== htpG, Chaperone protein HtpG, Mycobacterium tuberculosis ==

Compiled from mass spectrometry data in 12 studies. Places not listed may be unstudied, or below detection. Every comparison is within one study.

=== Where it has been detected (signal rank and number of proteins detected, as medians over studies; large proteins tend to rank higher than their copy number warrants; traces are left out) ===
* cultured cells; rank 140 of 2000 (11 studies, middle half 92 to 150)

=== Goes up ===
* zinc-limited vs zinc-replete medium, in Mycobacterium tuberculosis H37Rv cultures in Sauton's medium: 2.5-fold (n=3)

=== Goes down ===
* acid stress pH 4.5 vs pH 6.5, in culture filtrate of Mycobacterium tuberculosis clinical isolate S169 cultures: quantified only in pH 6.5 (n=3)